== Drosophila melanogaster Sec23 Protein transport protein SEC23 [A0A0B4K5Z8] ==

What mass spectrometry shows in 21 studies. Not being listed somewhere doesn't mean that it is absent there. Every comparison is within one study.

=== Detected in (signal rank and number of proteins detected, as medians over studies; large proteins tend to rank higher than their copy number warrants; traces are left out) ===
S2R+ cells [rank 340 of 4200 (1 study)]
midgut [rank 220 of 1400 (3 studies, 180 to 660)]
prepupa [rank 620 of 6900 (1 study)]
S2 cells (Drosophila melanogaster with Cricket paralysis virus) [rank 420 of 1400 (1 study)]
testis [rank 870 of 5700 (1 study)]
male accessory gland [rank 450 of 1500 (1 study)]
larva [rank 890 of 5100 (2 studies, 640 to 1100)]
S2 cells [rank 470 of 1400 (1 study)]
head [rank 970 of 5300 (3 studies, 870 to 1000)]
whole body [rank 980 of 4900 (2 studies, 790 to 1200)]
trachea [rank 400 of 700 (1 study)]
flight muscle [rank 930 of 2200 (1 study)]
female reproductive tract [rank 950 of 1700 (1 study)]
embryo [rank 1100 of 1600 (1 study)]

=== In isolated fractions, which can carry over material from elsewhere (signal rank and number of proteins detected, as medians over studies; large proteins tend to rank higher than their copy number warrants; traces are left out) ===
S2 cells, lipid droplets [rank 380 of 4100 (1 study)]
L2-4 cells, cytoplasm [rank 420 of 3300 (1 study)]
L2-4 cells, soluble nuclear extract [rank 600 of 3800 (1 study)]
L2-4 cells, membranes [rank 620 of 3900 (1 study)]
L2-4 cells, chromatin [rank 810 of 3400 (1 study)]

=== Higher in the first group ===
dissected guts of adult male Drosophila melanogaster; P. entomophila infection (6 h) vs uninfected: 1.9× (n=5)
dissected guts of adult male Drosophila melanogaster; P. entomophila infection (16 h) vs uninfected: 2× (n=5)
dissected guts of adult female Drosophila melanogaster; P. entomophila infection (16 h) vs uninfected: 3× (n=5)
indirect flight muscles of adult Drosophila melanogaster; salm knockdown vs wild type: 1.4× (n=2)

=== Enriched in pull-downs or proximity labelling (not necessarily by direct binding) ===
immunoprecipitates from synaptosome preparations of adult Drosophila melanogaster heads; anti-BRP immunoprecipitation vs IgG control: 23× (n=4)
oligo-dT polyA+ RNA pull-downs from Drosophila S2 cells; UV crosslinked vs non-crosslinked: quantified only in UV (n=3)

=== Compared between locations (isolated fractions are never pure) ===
Drosophila melanogaster; jump muscle vs flight muscle: 1.6× higher (n=2)